== Proteins co-purifying with FLAG-tagged HDAC1 from mouse embryonic fibroblasts ==

HDAC1 is a class I histone deacetylase at the catalytic core of the NuRD, SIN3 and CoREST co-repressor complexes. FLAG-tagged HDAC1 was affinity purified from mouse embryonic fibroblasts with anti-FLAG beads and compared with anti-FLAG pull-downs from fibroblasts lacking the tagged protein. The experiment was designed to test whether the HDAC1 partner set seen in human cells is conserved in mouse.

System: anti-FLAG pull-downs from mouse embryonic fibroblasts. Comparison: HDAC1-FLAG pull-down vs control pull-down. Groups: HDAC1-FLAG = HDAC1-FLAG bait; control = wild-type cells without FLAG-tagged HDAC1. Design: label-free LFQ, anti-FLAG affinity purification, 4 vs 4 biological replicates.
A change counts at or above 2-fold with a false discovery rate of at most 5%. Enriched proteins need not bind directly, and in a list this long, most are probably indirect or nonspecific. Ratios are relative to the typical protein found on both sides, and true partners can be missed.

Of 832 proteins compared, 155 were enriched.

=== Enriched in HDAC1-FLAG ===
Mta2 (Metastasis-associated protein MTA2): 5200×; Gatad2b (Transcriptional repressor p66-beta): 1100×; Hdac1 (Histone deacetylase 1): 1000×; Chd4 (Chromodomain-helicase-DNA-binding protein 4): 200×; Rbbp4 (Histone-binding protein RBBP4): 84×; Cct3 (T-complex protein 1 subunit gamma): 75×; Cct4 (T-complex protein 1 subunit delta): 69×; Cct5 (T-complex protein 1 subunit epsilon): 67×; Cct7 (T-complex protein 1 subunit eta): 55×; Rbbp7 (Histone-binding protein RBBP7): 41×; Cct2 (T-complex protein 1 subunit beta): 38×; Cct8 (T-complex protein 1 subunit theta): 28×; Cct6a (T-complex protein 1 subunit zeta): 25×; Abcf2 (ATP-binding cassette sub-family F member 2): 15×.
Glud1 (Glutamate dehydrogenase 1, mitochondrial): 11×; Cyb5r3 (NADH-cytochrome b5 reductase 3): 9.5×; Tcp1 (T-complex protein 1 subunit alpha): 9×; Rab18 (Ras-related protein Rab-18): 8.3×; Kpna4 (Importin subunit alpha-3): 8.2×; Phgdh (D-3-phosphoglycerate dehydrogenase): 7.9×; Hsp90aa1 (Heat shock protein HSP 90-alpha): 7.3×; Pdia3 (Protein disulfide-isomerase A3): 7×; Sfxn3 (Sideroflexin-3): 6.9×; Rab11fip5 (Rab11 family-interacting protein 5): 6.5×; Hspb1 (Heat shock protein beta-1): 4.8×; Anxa5 (Annexin A5): 4.6×; Csrp2 (Cysteine and glycine-rich protein 2): 4.4×; Dnaja1 (DnaJ homolog subfamily A member 1): 4.3×.
Rab1b (Ras-related protein Rab-1B): 4.2×; Ugdh (UDP-glucose 6-dehydrogenase): 4×; Bgn (Biglycan): 4×; Rpl30 (Large ribosomal subunit protein eL30): 3.9×; Pdlim2 (PDZ and LIM domain protein 2): 3.9×; Afdn (Afadin): 3.7×; Sqstm1 (Sequestosome-1): 3.6×; Atp6ap1 (V-type proton ATPase subunit S1): 3.6×; Sparc (SPARC): 3.6×; Pdlim4 (PDZ and LIM domain protein 4): 3.5×; Myef2 (Myelin expression factor 2): 3.3×; Hspd1 (60 kDa heat shock protein, mitochondrial): 3.2×; Ckb (Creatine kinase B-type): 3.2×; Camk2g (Calcium/calmodulin-dependent protein kinase type II subunit gamma): 3.2×.
Cox7a2 (Cytochrome c oxidase subunit 7A2, mitochondrial): 3.2×; Col11a1 (Collagen alpha-1(XI) chain): 3.2×; Camk2d (Calcium/calmodulin-dependent protein kinase type II subunit delta): 3.1×; Cox6c (Cytochrome c oxidase subunit 6C): 3.1×; Znf512 (Zinc finger protein 512): 3.1×; Sdcbp (Syntenin-1): 3×; Slc25a5 (ADP/ATP translocase 2): 2.9×; Hsp90b1 (Endoplasmin): 2.9×; Abcd3 (ATP-binding cassette sub-family D member 3): 2.8×; Syne3 (Nesprin-3): 2.8×; Cox6b1 (Cytochrome c oxidase subunit 6B1): 2.8×; H3-3a/H3c2/H3c1/… (Histone H3.3): 2.8×; Pcolce (Procollagen C-endopeptidase enhancer 1): 2.8×; H4c1 (Histone H4): 2.7×.
Cox5a (Cytochrome c oxidase subunit 5A, mitochondrial): 2.7×; Fscn1 (Fascin): 2.7×; Cox4i1 (Cytochrome c oxidase subunit 4 isoform 1, mitochondrial): 2.7×; Dnaja2 (DnaJ homolog subfamily A member 2): 2.6×; Lamtor1 (Ragulator complex protein LAMTOR1): 2.6×; Rpl10a (Large ribosomal subunit protein uL1): 2.5×; H2az2/H2az1 (Histone H2A.V): 2.5×; Stoml2 (Stomatin-like protein 2, mitochondrial): 2.5×; Numa1 (Nuclear mitotic apparatus protein 1): 2.5×; Rps15a (Small ribosomal subunit protein uS8): 2.4×; Tubb2b/Tubb2a (Tubulin beta-2B chain): 2.4×; Pdia6 (Protein disulfide-isomerase A6): 2.4×; Vdac3 (Non-selective voltage-gated ion channel VDAC3): 2.4×; Rps9 (Small ribosomal subunit protein uS4): 2.4×.
Hspb8 (Heat shock protein beta-8): 2.4×; Pgam5 (Serine/threonine-protein phosphatase PGAM5, mitochondrial): 2.3×; Dclk1 (Serine/threonine-protein kinase DCLK1): 2.3×; Map7d1 (MAP7 domain-containing protein 1): 2.3×; Erlin2 (Erlin-2): 2.3×; Eno1 (Alpha-enolase): 2.3×; Slc25a4 (ADP/ATP translocase 1): 2.3×; Slc25a12 (Electrogenic aspartate/glutamate antiporter SLC25A12, mitochondrial): 2.3×; Gcn1 (Stalled ribosome sensor GCN1): 2.2×; Card19 (Caspase recruitment domain-containing protein 19): 2.2×; Rragc (Ras-related GTP-binding protein C): 2.2×; Dhx9 (ATP-dependent RNA helicase A): 2.2×; Dnajb6 (DnaJ homolog subfamily B member 6): 2.2×; Clic1 (Chloride intracellular channel protein 1): 2.2×.
Rhoc/Rhoa (Rho-related GTP-binding protein RhoC): 2.1×; Nisch (Nischarin): 2.1×; Edc4 (Enhancer of mRNA-decapping protein 4): 2.1×; Rpl22l1 (Ribosomal protein eL22-like 1): 2.1×; Rrbp1 (Ribosome-binding protein 1): 2×; Shroom3 (Protein Shroom3): 2×; Hp1bp3 (Heterochromatin protein 1-binding protein 3): 2×; Paics (Bifunctional phosphoribosylaminoimidazole carboxylase/phosphoribosylaminoimidazole succinocarboxamide synthetase): 2×; Txndc5 (Thioredoxin domain-containing protein 5): 2×; Macf1 (Microtubule-actin cross-linking factor 1, isoforms 1/2/3/4): 2×.

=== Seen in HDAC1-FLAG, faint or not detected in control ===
S100a4 (Protein S100-A4): 4/4 replicates; Mta1 (Metastasis-associated protein MTA1): 4/4 replicates; Rcor1 (REST corepressor 1): 4/4 replicates; Mta3 (Metastasis-associated protein MTA3): 4/4 replicates; Sorbs2 (Sorbin and SH3 domain-containing protein 2): 4/4 replicates; Gatad2a (Transcriptional repressor p66 alpha): 4/4 replicates; Mbd3 (Methyl-CpG-binding domain protein 3): 4/4 replicates; Mideas (Mitotic deacetylase associated SANT domain protein): 4/4 replicates; Mbd2 (Methyl-CpG-binding domain protein 2): 4/4 replicates; Sin3a (Paired amphipathic helix protein Sin3a): 4/4 replicates; Kif2a (Kinesin-like protein KIF2A): 4/4 replicates; Cdk2ap1 (Cyclin-dependent kinase 2-associated protein 1): 4/4 replicates; Prdx4 (Peroxiredoxin-4): 4/4 replicates; Dnttip1 (Deoxynucleotidyltransferase terminal-interacting protein 1): 4/4 replicates; Fam107b (Protein FAM107B): 4/4 replicates; Hdac2 (Histone deacetylase 2): 4/4 replicates; Sin3b (Paired amphipathic helix protein Sin3b): 4/4 replicates; Chd3 (Chromodomain helicase DNA binding protein 3): 4/4 replicates.
Sap130 (Histone deacetylase complex subunit SAP130): 4/4 replicates; Ctbp1 (C-terminal-binding protein 1): 4/4 replicates; Znf516 (Zinc finger protein 516): 4/4 replicates; Arid4b (AT-rich interactive domain-containing protein 4B): 4/4 replicates; Tmod1 (Tropomodulin-1): 4/4 replicates; Phf21a (PHD finger protein 21A): 4/4 replicates; Rcor3 (REST corepressor 3): 4/4 replicates; Brms1l (Breast cancer metastasis-suppressor 1-like protein): 4/4 replicates; Suds3 (Sin3 histone deacetylase corepressor complex component SDS3): 4/4 replicates; Gpnmb (Transmembrane glycoprotein NMB): 4/4 replicates; Kpna3 (Importin subunit alpha-4): 4/4 replicates; Ing2 (Inhibitor of growth protein 2): 4/4 replicates; Grem1 (Gremlin-1): 4/4 replicates; Mier1 (Mesoderm induction early response protein 1): 4/4 replicates; Crabp1 (Cellular retinoic acid-binding protein 1): 4/4 replicates; Zmym2 (Zinc finger MYM-type protein 2): 4/4 replicates; Arid4a (AT-rich interactive domain-containing protein 4A): 4/4 replicates; Znf800 (Zinc finger protein 800): 4/4 replicates.
Kpna6 (Importin subunit alpha-7): 4/4 replicates; Pycr2 (Pyrroline-5-carboxylate reductase 2): 4/4 replicates; Hmg20b (SWI/SNF-related matrix-associated actin-dependent regulator of chromatin subfamily E member 1-related): 4/4 replicates; Timp3 (Metalloproteinase inhibitor 3): 4/4 replicates; Ctbp2 (C-terminal-binding protein 2): 4/4 replicates; Trerf1 (Transcriptional-regulating factor 1): 4/4 replicates; Vma22 (Vacuolar ATPase assembly protein VMA22): 4/4 replicates; Thbs2 (Thrombospondin-2): 4/4 replicates; Irs1 (Insulin receptor substrate 1): 4/4 replicates; Tmem59 (Transmembrane protein 59): 4/4 replicates; Ldha (L-lactate dehydrogenase A chain): 4/4 replicates; Rere (Arginine-glutamic acid dipeptide repeats protein): 4/4 replicates; Lbr (Delta(14)-sterol reductase LBR): 4/4 replicates; Calr (Calreticulin): 4/4 replicates; Ifitm3 (Interferon-induced transmembrane protein 3): 4/4 replicates; Rras (Ras-related protein R-Ras): 4/4 replicates; Vma12 (Vacuolar ATPase assembly protein VMA12): 4/4 replicates; Fhl1 (Four and a half LIM domains protein 1): 4/4 replicates.
Atp6ap2 (Renin receptor): 4/4 replicates; Snu13 (NHP2-like protein 1): 4/4 replicates; Mcc (Mutated in colorectal cancers): 4/4 replicates; Slc25a1 (Tricarboxylate transport protein, mitochondrial): 4/4 replicates; Zc2hc1a (Zinc finger C2HC domain-containing protein 1A): 4/4 replicates; Cryab (Alpha-crystallin B chain): 4/4 replicates; Eef1g (Elongation factor 1-gamma): 4/4 replicates.

The NuRD complex dominates the top (Mta1–3, Gatad2a/b, Chd4, Mbd2/3, Rbbp4/7), with Sin3a, Rcor1 and Mideas also enriched. All eight subunits of the CCT chaperonin are enriched, which commonly reflects folding of an overexpressed tagged protein rather than a stable complex. Several abundant cytoskeletal, chaperone and ER proteins further down are more likely background binders than true partners.